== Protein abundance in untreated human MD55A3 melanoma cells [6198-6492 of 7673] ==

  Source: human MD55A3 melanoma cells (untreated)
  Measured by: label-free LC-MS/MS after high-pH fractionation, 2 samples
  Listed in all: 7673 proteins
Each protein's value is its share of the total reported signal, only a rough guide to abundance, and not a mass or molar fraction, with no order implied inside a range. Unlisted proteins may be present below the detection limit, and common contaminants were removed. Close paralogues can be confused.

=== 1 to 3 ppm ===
{"symbol": "ABHD17B", "protein_name": "Alpha/beta hydrolase domain-containing protein 17B"}
{"symbol": "ADARB1", "protein_name": "Double-stranded RNA-specific editase 1"}
{"symbol": "ADCY9", "protein_name": "Adenylate cyclase type 9"}
{"symbol": "ADGRL2", "protein_name": "Adhesion G protein-coupled receptor L2"}
{"symbol": "AKIRIN1", "protein_name": "Akirin-1"}
{"symbol": "AKR1C3/AKR1C1", "protein_name": "Aldo-keto reductase family 1 member C3"}
{"symbol": "ALAS1", "protein_name": "5-aminolevulinate synthase, non-specific, mitochondrial"}
{"symbol": "ALG2", "protein_name": "Alpha-1,3/1,6-mannosyltransferase ALG2"}
{"symbol": "ALKBH6", "protein_name": "Probable RNA/DNA demethylase ALKBH6"}
{"symbol": "ALMS1", "protein_name": "Centrosome-associated protein ALMS1"}
{"symbol": "AP3M2", "protein_name": "AP-3 complex subunit mu-2"}
{"symbol": "APLF", "protein_name": "Aprataxin and PNK-like factor"}
{"symbol": "ARHGAP10", "protein_name": "Rho GTPase-activating protein 10"}
{"symbol": "ARHGAP31", "protein_name": "Rho GTPase-activating protein 31"}
{"symbol": "ARHGEF5", "protein_name": "Rho guanine nucleotide exchange factor 5"}
{"symbol": "ARMT1", "protein_name": "Damage-control phosphatase ARMT1"}
{"symbol": "ARSL", "protein_name": "Arylsulfatase L"}
{"symbol": "ASB3", "protein_name": "Ankyrin repeat and SOCS box protein 3"}
{"symbol": "ATAD2B", "protein_name": "ATPase family AAA domain-containing protein 2B"}
{"symbol": "ATG101", "protein_name": "Autophagy-related protein 101"}
{"symbol": "ATG2A", "protein_name": "Autophagy-related protein 2 homolog A"}
{"symbol": "ATRN", "protein_name": "Attractin"}
{"symbol": "ATXN7L3B", "protein_name": "Ataxin-7-like protein 3B"}
{"symbol": "BAIAP2L2", "protein_name": "BAR/IMD domain-containing adapter protein 2-like 2"}
{"symbol": "BCL6", "protein_name": "B-cell lymphoma 6 protein"}
{"symbol": "BLTP1", "protein_name": "Bridge-like lipid transfer protein family member 1"}
{"symbol": "BOLA2B", "protein_name": "BolA-like protein 2"}
{"symbol": "BRCA1", "protein_name": "Breast cancer type 1 susceptibility protein"}
{"symbol": "BROX", "protein_name": "BRO1 domain-containing protein BROX"}
{"symbol": "BTBD10", "protein_name": "BTB/POZ domain-containing protein 10"}
{"symbol": "C11orf54", "protein_name": "Ester hydrolase C11orf54"}
{"symbol": "C2orf72", "protein_name": "Uncharacterized protein C2orf72"}
{"symbol": "CANT1", "protein_name": "Soluble calcium-activated nucleotidase 1"}
{"symbol": "CARD6", "protein_name": "Caspase recruitment domain-containing protein 6"}
{"symbol": "CCDC127", "protein_name": "Coiled-coil domain-containing protein 127"}
{"symbol": "CCDC14", "protein_name": "Coiled-coil domain-containing protein 14"}
{"symbol": "CCDC61", "protein_name": "Centrosomal protein CCDC61"}
{"symbol": "CCDC71", "protein_name": "Coiled-coil domain-containing protein 71"}
{"symbol": "CCNDBP1", "protein_name": "Cyclin-D1-binding protein 1"}
{"symbol": "CD81", "protein_name": "CD81 antigen"}
{"symbol": "CDC37L1", "protein_name": "Hsp90 co-chaperone Cdc37-like 1"}
{"symbol": "CDC7", "protein_name": "Cell division cycle 7-related protein kinase"}
{"symbol": "CDK10", "protein_name": "Cyclin-dependent kinase 10"}
{"symbol": "CDK17", "protein_name": "Cyclin-dependent kinase 17"}
{"symbol": "CEBPG", "protein_name": "CCAAT/enhancer-binding protein gamma"}
{"symbol": "CEP164", "protein_name": "Centrosomal protein of 164 kDa"}
{"symbol": "CHADL", "protein_name": "Chondroadherin-like protein"}
{"symbol": "CHCHD4", "protein_name": "Mitochondrial intermembrane space import and assembly protein 40"}
{"symbol": "CHFR", "protein_name": "E3 ubiquitin-protein ligase CHFR"}
{"symbol": "CLK4", "protein_name": "Dual specificity protein kinase CLK4"}
{"symbol": "CNTLN", "protein_name": "Centlein"}
{"symbol": "COL5A1", "protein_name": "Collagen alpha-1(V) chain"}
{"symbol": "COMMD2", "protein_name": "COMM domain-containing protein 2"}
{"symbol": "COMMD4", "protein_name": "COMM domain-containing protein 4"}
{"symbol": "DCAF16", "protein_name": "DDB1- and CUL4-associated factor 16"}
{"symbol": "DCBLD2", "protein_name": "Discoidin, CUB and LCCL domain-containing protein 2"}
{"symbol": "DCLK1", "protein_name": "Serine/threonine-protein kinase DCLK1"}
{"symbol": "DCUN1D4", "protein_name": "DCN1-like protein 4"}
{"symbol": "DENND5A", "protein_name": "DENN domain-containing protein 5A"}
{"symbol": "DGKQ", "protein_name": "Diacylglycerol kinase theta"}
{"symbol": "DHX34", "protein_name": "Probable ATP-dependent RNA helicase DHX34"}
{"symbol": "DIS3L", "protein_name": "DIS3-like exonuclease 1"}
{"symbol": "DLG3", "protein_name": "Disks large homolog 3"}
{"symbol": "DMAC2L", "protein_name": "ATP synthase subunit s, mitochondrial"}
{"symbol": "DMRTA2", "protein_name": "Doublesex- and mab-3-related transcription factor A2"}
{"symbol": "DMWD", "protein_name": "Dystrophia myotonica WD repeat-containing protein"}
{"symbol": "DNAJC1", "protein_name": "DnaJ homolog subfamily C member 1"}
{"symbol": "DNAJC16", "protein_name": "DnaJ homolog subfamily C member 16"}
{"symbol": "DOCK10", "protein_name": "Dedicator of cytokinesis protein 10"}
{"symbol": "DSCC1", "protein_name": "Sister chromatid cohesion protein DCC1"}
{"symbol": "DTD2", "protein_name": "D-aminoacyl-tRNA deacylase 2"}
{"symbol": "DTX2", "protein_name": "Probable E3 ubiquitin-protein ligase DTX2"}
{"symbol": "DUSP19", "protein_name": "Dual specificity protein phosphatase 19"}
{"symbol": "DYNC2LI1", "protein_name": "Cytoplasmic dynein 2 light intermediate chain 1"}
{"symbol": "E2F6", "protein_name": "Transcription factor E2F6"}
{"symbol": "E2F7", "protein_name": "Transcription factor E2F7"}
{"symbol": "EDRF1", "protein_name": "Erythroid differentiation-related factor 1"}
{"symbol": "EED", "protein_name": "Polycomb protein EED"}
{"symbol": "ERGIC1", "protein_name": "Endoplasmic reticulum-Golgi intermediate compartment protein 1"}
{"symbol": "ESPL1", "protein_name": "Separin"}
{"symbol": "FAM107B", "protein_name": "Protein FAM107B"}
{"symbol": "FAM91A1", "protein_name": "Protein FAM91A1"}
{"symbol": "FANCL", "protein_name": "E3 ubiquitin-protein ligase FANCL"}
{"symbol": "FASTKD1", "protein_name": "FAST kinase domain-containing protein 1, mitochondrial"}
{"symbol": "FBXL15", "protein_name": "F-box/LRR-repeat protein 15"}
{"symbol": "FBXO38", "protein_name": "F-box only protein 38"}
{"symbol": "FGGY", "protein_name": "FGGY carbohydrate kinase domain-containing protein"}
{"symbol": "FLNC", "protein_name": "Filamin-C"}
{"symbol": "FNIP1", "protein_name": "Folliculin-interacting protein 1"}
{"symbol": "FRMD3", "protein_name": "FERM domain-containing protein 3"}
{"symbol": "FSTL1", "protein_name": "Follistatin-related protein 1"}
{"symbol": "GALK2", "protein_name": "N-acetylgalactosamine kinase"}
{"symbol": "GATA4", "protein_name": "Transcription factor GATA-4"}
{"symbol": "GGCX", "protein_name": "Vitamin K-dependent gamma-carboxylase"}
{"symbol": "GGT7", "protein_name": "Glutathione hydrolase 7"}
{"symbol": "GLCCI1", "protein_name": "Glucocorticoid-induced transcript 1 protein"}
{"symbol": "GPBP1", "protein_name": "Vasculin"}
{"symbol": "GRIP1", "protein_name": "Glutamate receptor-interacting protein 1"}
{"symbol": "GSDME", "protein_name": "Gasdermin-E"}
{"symbol": "GTPBP8", "protein_name": "GTP-binding protein 8"}
{"symbol": "H3-3A", "protein_name": "Histone H3.3"}
{"symbol": "HFE", "protein_name": "Hereditary hemochromatosis protein"}
{"symbol": "HIVEP2", "protein_name": "Transcription factor HIVEP2"}
{"symbol": "HLA-E", "protein_name": "HLA class I histocompatibility antigen, alpha chain E"}
{"symbol": "HMBOX1", "protein_name": "Homeobox-containing protein 1"}
{"symbol": "HMGXB3", "protein_name": "HMG domain-containing protein 3"}
{"symbol": "HMOX1", "protein_name": "Heme oxygenase 1"}
{"symbol": "HNMT", "protein_name": "Histamine N-methyltransferase"}
{"symbol": "HPS5", "protein_name": "BLOC-2 complex member HPS5"}
{"symbol": "HSPE1-MOB4", "protein_name": "HSPE1-MOB4 readthrough"}
{"symbol": "HTT", "protein_name": "Huntingtin"}
{"symbol": "IDUA", "protein_name": "Alpha-L-iduronidase"}
{"symbol": "IFT46", "protein_name": "Intraflagellar transport protein 46 homolog"}
{"symbol": "IMMP2L", "protein_name": "Mitochondrial inner membrane protease subunit 2"}
{"symbol": "ING3", "protein_name": "Inhibitor of growth protein 3"}
{"symbol": "ING4", "protein_name": "Inhibitor of growth protein 4"}
{"symbol": "IP6K1", "protein_name": "Inositol hexakisphosphate kinase 1"}
{"symbol": "IP6K2", "protein_name": "Inositol hexakisphosphate kinase 2"}
{"symbol": "IPMK", "protein_name": "Inositol polyphosphate multikinase"}
{"symbol": "ITGB1BP1", "protein_name": "Integrin beta-1-binding protein 1"}
{"symbol": "ITGB3BP", "protein_name": "Centromere protein R"}
{"symbol": "ITPKC", "protein_name": "Inositol-trisphosphate 3-kinase C"}
{"symbol": "KAT14", "protein_name": "Cysteine-rich protein 2-binding protein"}
{"symbol": "KATNA1", "protein_name": "Katanin p60 ATPase-containing subunit A1"}
{"symbol": "KATNB1", "protein_name": "Katanin p80 WD40 repeat-containing subunit B1"}
{"symbol": "KDM2B", "protein_name": "Lysine-specific demethylase 2B"}
{"symbol": "KDM6B", "protein_name": "Lysine-specific demethylase 6B"}
{"symbol": "KIF7", "protein_name": "Kinesin-like protein KIF7"}
{"symbol": "KLF5", "protein_name": "Krueppel-like factor 5"}
{"symbol": "KLHL11", "protein_name": "Kelch-like protein 11"}
{"symbol": "KLHL12", "protein_name": "Kelch-like protein 12"}
{"symbol": "KLHL25", "protein_name": "Kelch-like protein 25"}
{"symbol": "KMT5A", "protein_name": "N-lysine methyltransferase KMT5A"}
{"symbol": "KXD1", "protein_name": "KxDL motif-containing protein 1"}
{"symbol": "L3MBTL2", "protein_name": "Lethal(3)malignant brain tumor-like protein 2"}
{"symbol": "LAGE3", "protein_name": "EKC/KEOPS complex subunit LAGE3"}
{"symbol": "LDB1", "protein_name": "LIM domain-binding protein 1"}
{"symbol": "LIN37", "protein_name": "Protein lin-37 homolog"}
{"symbol": "LRRC7", "protein_name": "Leucine-rich repeat-containing protein 7"}
{"symbol": "LRRC8A", "protein_name": "Volume-regulated anion channel subunit LRRC8A"}
{"symbol": "LTBR", "protein_name": "Tumor necrosis factor receptor superfamily member 3"}
{"symbol": "MAGI1", "protein_name": "Membrane-associated guanylate kinase, WW and PDZ domain-containing protein 1"}
{"symbol": "MAP4K2", "protein_name": "Mitogen-activated protein kinase kinase kinase kinase 2"}
{"symbol": "METTL8", "protein_name": "tRNA N(3)-cytidine methyltransferase METTL8, mitochondrial"}
{"symbol": "MFSD1", "protein_name": "Lysosomal dipeptide transporter MFSD1"}
{"symbol": "MGAT4B", "protein_name": "Alpha-1,3-mannosyl-glycoprotein 4-beta-N-acetylglucosaminyltransferase B"}
{"symbol": "MIIP", "protein_name": "Migration and invasion-inhibitory protein"}
{"symbol": "MLLT3", "protein_name": "Protein AF-9"}
{"symbol": "MMP8", "protein_name": "Neutrophil collagenase"}
{"symbol": "MPI", "protein_name": "Mannose-6-phosphate isomerase"}
{"symbol": "MPP1", "protein_name": "55 kDa erythrocyte membrane protein"}
{"symbol": "MRPS24", "protein_name": "Small ribosomal subunit protein uS3m"}
{"symbol": "MYPOP", "protein_name": "Myb-related transcription factor, partner of profilin"}
{"symbol": "NBDY", "protein_name": "Negative regulator of P-body association"}
{"symbol": "NBEAL1", "protein_name": "Neurobeachin-like protein 1"}
{"symbol": "NCOA4", "protein_name": "Nuclear receptor coactivator 4"}
{"symbol": "NDUFAF1", "protein_name": "Complex I intermediate-associated protein 30, mitochondrial"}
{"symbol": "NECTIN3", "protein_name": "Nectin-3"}
{"symbol": "NFATC4", "protein_name": "Nuclear factor of activated T-cells, cytoplasmic 4"}
{"symbol": "NFYB", "protein_name": "Nuclear transcription factor Y subunit beta"}
{"symbol": "NOTCH3", "protein_name": "Neurogenic locus notch homolog protein 3"}
{"symbol": "NQO2", "protein_name": "Ribosyldihydronicotinamide dehydrogenase [quinone]"}
{"symbol": "OCC1", "protein_name": "Overexpressed in colon carcinoma 1 protein"}
{"symbol": "OFD1", "protein_name": "Centriole and centriolar satellite protein OFD1"}
{"symbol": "OSTM1", "protein_name": "Osteopetrosis-associated transmembrane protein 1"}
{"symbol": "OXR1", "protein_name": "Oxidation resistance protein 1"}
{"symbol": "PALLD", "protein_name": "Palladin"}
{"symbol": "PASK", "protein_name": "PAS domain-containing serine/threonine-protein kinase"}
{"symbol": "PDE3A", "protein_name": "cGMP-inhibited 3',5'-cyclic phosphodiesterase 3A"}
{"symbol": "PER1", "protein_name": "Period circadian protein homolog 1"}
{"symbol": "PHAF1", "protein_name": "Phagosome assembly factor 1"}
{"symbol": "PHYKPL", "protein_name": "5-phosphohydroxy-L-lysine phospho-lyase"}
{"symbol": "PIGR", "protein_name": "Polymeric immunoglobulin receptor"}
{"symbol": "PIPSL", "protein_name": "Putative PIP5K1A and PSMD4-like protein"}
{"symbol": "PLXDC2", "protein_name": "Plexin domain-containing protein 2"}
{"symbol": "PLXNA4", "protein_name": "Plexin-A4"}
{"symbol": "PPP4R3A", "protein_name": "Serine/threonine-protein phosphatase 4 regulatory subunit 3A"}
{"symbol": "PRKAB2", "protein_name": "5'-AMP-activated protein kinase subunit beta-2"}
{"symbol": "PRKAG1", "protein_name": "5'-AMP-activated protein kinase subunit gamma-1"}
{"symbol": "PTGR2", "protein_name": "Prostaglandin reductase 2"}
{"symbol": "PTPRZ1", "protein_name": "Receptor-type tyrosine-protein phosphatase zeta"}
{"symbol": "PUS10", "protein_name": "tRNA pseudouridine synthase Pus10"}
{"symbol": "RAB11FIP3", "protein_name": "Rab11 family-interacting protein 3"}
{"symbol": "RAB22A", "protein_name": "Ras-related protein Rab-22A"}
{"symbol": "RAD51C", "protein_name": "DNA repair protein RAD51 homolog 3"}
{"symbol": "RALGPS2", "protein_name": "Ras-specific guanine nucleotide-releasing factor RalGPS2"}
{"symbol": "RBL2", "protein_name": "Retinoblastoma-like protein 2"}
{"symbol": "RCHY1", "protein_name": "RING finger and CHY zinc finger domain-containing protein 1"}
{"symbol": "REST", "protein_name": "RE1-silencing transcription factor"}
{"symbol": "RETREG1", "protein_name": "Reticulophagy regulator 1"}
{"symbol": "REV1", "protein_name": "DNA repair protein REV1"}
{"symbol": "RGL2", "protein_name": "Ral guanine nucleotide dissociation stimulator-like 2"}
{"symbol": "RGS16", "protein_name": "Regulator of G-protein signaling 16"}
{"symbol": "RPGRIP1L", "protein_name": "Protein fantom"}
{"symbol": "RUFY2", "protein_name": "RUN and FYVE domain-containing protein 2"}
{"symbol": "RUFY3", "protein_name": "Protein RUFY3"}
{"symbol": "RWDD1", "protein_name": "RWD domain-containing protein 1"}
{"symbol": "SALL1", "protein_name": "Sal-like protein 1"}
{"symbol": "SAP30L", "protein_name": "Histone deacetylase complex subunit SAP30L"}
{"symbol": "SCAMP1", "protein_name": "Secretory carrier-associated membrane protein 1"}
{"symbol": "SCAPER", "protein_name": "S phase cyclin A-associated protein in the endoplasmic reticulum"}
{"symbol": "SCFD2", "protein_name": "Sec1 family domain-containing protein 2"}
{"symbol": "SEC22A", "protein_name": "Vesicle-trafficking protein SEC22a"}
{"symbol": "SELENOO", "protein_name": "Protein adenylyltransferase SelO, mitochondrial"}
{"symbol": "SERPINB6", "protein_name": "Serpin B6"}
{"symbol": "SFT2D2", "protein_name": "Vesicle transport protein SFT2B"}
{"symbol": "SGCD", "protein_name": "Delta-sarcoglycan"}
{"symbol": "SGO1", "protein_name": "Shugoshin 1"}
{"symbol": "SHB", "protein_name": "SH2 domain-containing adapter protein B"}
{"symbol": "SHPRH", "protein_name": "E3 ubiquitin-protein ligase SHPRH"}
{"symbol": "SIK3", "protein_name": "Serine/threonine-protein kinase SIK3"}
{"symbol": "SIX5", "protein_name": "Homeobox protein SIX5"}
{"symbol": "SKIL", "protein_name": "Ski-like protein"}
{"symbol": "SLC16A7", "protein_name": "Monocarboxylate transporter 2"}
{"symbol": "SLC35F6", "protein_name": "Solute carrier family 35 member F6"}
{"symbol": "SLC38A9", "protein_name": "Neutral amino acid transporter 9"}
{"symbol": "SLC5A3", "protein_name": "Sodium/myo-inositol cotransporter"}
{"symbol": "SLC5A6", "protein_name": "Sodium-dependent multivitamin transporter"}
{"symbol": "SLF2", "protein_name": "SMC5-SMC6 complex localization factor protein 2"}
{"symbol": "SLIT2", "protein_name": "Slit homolog 2 protein"}
{"symbol": "SMAD1", "protein_name": "Mothers against decapentaplegic homolog 1"}
{"symbol": "SMAD6", "protein_name": "Mothers against decapentaplegic homolog 6"}
{"symbol": "SNAPC2", "protein_name": "snRNA-activating protein complex subunit 2"}
{"symbol": "SNED1", "protein_name": "Sushi, nidogen and EGF-like domain-containing protein 1"}
{"symbol": "SNX11", "protein_name": "Sorting nexin-11"}
{"symbol": "SNX16", "protein_name": "Sorting nexin-16"}
{"symbol": "SNX21", "protein_name": "Sorting nexin-21"}
{"symbol": "SNX7", "protein_name": "Sorting nexin-7"}
{"symbol": "SOS1", "protein_name": "Son of sevenless homolog 1"}
{"symbol": "SP4", "protein_name": "Transcription factor Sp4"}
{"symbol": "SPAG1", "protein_name": "Sperm-associated antigen 1"}
{"symbol": "SPHK2", "protein_name": "Sphingosine kinase 2"}
{"symbol": "SPOP", "protein_name": "Speckle-type POZ protein"}
{"symbol": "SPSB3", "protein_name": "SPRY domain-containing SOCS box protein 3"}
{"symbol": "SRF", "protein_name": "Serum response factor"}
{"symbol": "SRGAP1", "protein_name": "SLIT-ROBO Rho GTPase-activating protein 1"}
{"symbol": "SS18L1", "protein_name": "Calcium-responsive transactivator"}
{"symbol": "ST7", "protein_name": "Suppressor of tumorigenicity 7 protein"}
{"symbol": "STEAP3", "protein_name": "Metalloreductase STEAP3"}
{"symbol": "STK25", "protein_name": "Serine/threonine-protein kinase 25"}
{"symbol": "STX1A", "protein_name": "Syntaxin-1A"}
{"symbol": "SUGCT", "protein_name": "Succinyl-CoA:glutarate CoA-transferase"}
{"symbol": "SURF2", "protein_name": "Surfeit locus protein 2"}
{"symbol": "SYTL4", "protein_name": "Synaptotagmin-like protein 4"}
{"symbol": "TAB3", "protein_name": "TGF-beta-activated kinase 1 and MAP3K7-binding protein 3"}
{"symbol": "TADA2A", "protein_name": "Transcriptional adapter 2-alpha"}
{"symbol": "TAF1D", "protein_name": "TATA box-binding protein-associated factor RNA polymerase I subunit D"}
{"symbol": "TAF5", "protein_name": "Transcription initiation factor TFIID subunit 5"}
{"symbol": "TAF9B", "protein_name": "Transcription initiation factor TFIID subunit 9B"}
{"symbol": "TBC1D22B", "protein_name": "TBC1 domain family member 22B"}
{"symbol": "TCEA2", "protein_name": "Transcription elongation factor A protein 2"}
{"symbol": "TCEAL9", "protein_name": "Transcription elongation factor A protein-like 9"}
{"symbol": "TEDC1", "protein_name": "Tubulin epsilon and delta complex protein 1"}
{"symbol": "TGOLN2", "protein_name": "Trans-Golgi network integral membrane protein 2"}
{"symbol": "TIMP2", "protein_name": "Metalloproteinase inhibitor 2"}
{"symbol": "TMEM87B", "protein_name": "Transmembrane protein 87B"}
{"symbol": "TMEM9", "protein_name": "Proton-transporting V-type ATPase complex assembly regulator TMEM9"}
{"symbol": "TNFAIP2", "protein_name": "Tumor necrosis factor alpha-induced protein 2"}
{"symbol": "TNFAIP3", "protein_name": "Tumor necrosis factor alpha-induced protein 3"}
{"symbol": "TNPO3", "protein_name": "Transportin-3"}
{"symbol": "TTLL4", "protein_name": "Tubulin monoglutamylase TTLL4"}
{"symbol": "TXNL4B", "protein_name": "Thioredoxin-like protein 4B"}
{"symbol": "TYSND1", "protein_name": "Peroxisomal leader peptide-processing protease"}
{"symbol": "TYW1/TYW1B", "protein_name": "S-adenosyl-L-methionine-dependent tRNA 4-demethylwyosine synthase TYW1"}
{"symbol": "UBASH3B", "protein_name": "Ubiquitin-associated and SH3 domain-containing protein B"}
{"symbol": "UBP1", "protein_name": "Upstream-binding protein 1"}
{"symbol": "UPF3A", "protein_name": "Regulator of nonsense transcripts 3A"}
{"symbol": "USP20", "protein_name": "Ubiquitin carboxyl-terminal hydrolase 20"}
{"symbol": "VCF1", "protein_name": "Protein VCF1"}
{"symbol": "VRK2", "protein_name": "Serine/threonine-protein kinase VRK2"}
{"symbol": "WASHC4", "protein_name": "WASH complex subunit 4"}
{"symbol": "WDR45", "protein_name": "WD repeat domain phosphoinositide-interacting protein 4"}
{"symbol": "WWC2", "protein_name": "Protein WWC2"}
{"symbol": "XBP1", "protein_name": "X-box-binding protein 1"}
{"symbol": "XPO6", "protein_name": "Exportin-6"}
{"symbol": "XXYLT1", "protein_name": "Xyloside xylosyltransferase 1"}
{"symbol": "ZBTB9", "protein_name": "Zinc finger and BTB domain-containing protein 9"}
{"symbol": "ZC3H3", "protein_name": "Zinc finger CCCH domain-containing protein 3"}
{"symbol": "ZC3H8", "protein_name": "Zinc finger CCCH domain-containing protein 8"}
{"symbol": "ZCCHC10", "protein_name": "Zinc finger CCHC domain-containing protein 10"}
{"symbol": "ZDHHC13", "protein_name": "Palmitoyltransferase ZDHHC13"}
{"symbol": "ZER1", "protein_name": "Protein zer-1 homolog"}
{"symbol": "ZFP30", "protein_name": "Zinc finger protein 30 homolog"}
{"symbol": "ZFP36", "protein_name": "mRNA decay activator protein ZFP36"}
{"symbol": "ZMAT3", "protein_name": "Zinc finger matrin-type protein 3"}
{"symbol": "ZMAT5", "protein_name": "Zinc finger matrin-type protein 5"}
{"symbol": "ZNF142", "protein_name": "Zinc finger protein 142"}
{"symbol": "ZNF184", "protein_name": "Zinc finger protein 184"}
{"symbol": "ZNF205", "protein_name": "Transcriptional repressor RHIT"}
{"symbol": "ZNF354C", "protein_name": "Zinc finger protein 354C"}
{"symbol": "ZNF436", "protein_name": "Zinc finger protein 436"}
{"symbol": "ZNF511", "protein_name": "Zinc finger protein 511"}
{"symbol": "ZNF518B", "protein_name": "Zinc finger protein 518B"}
{"symbol": "ZNF616", "protein_name": "Zinc finger protein 616"}
{"symbol": "ZNF770", "protein_name": "Zinc finger protein 770"}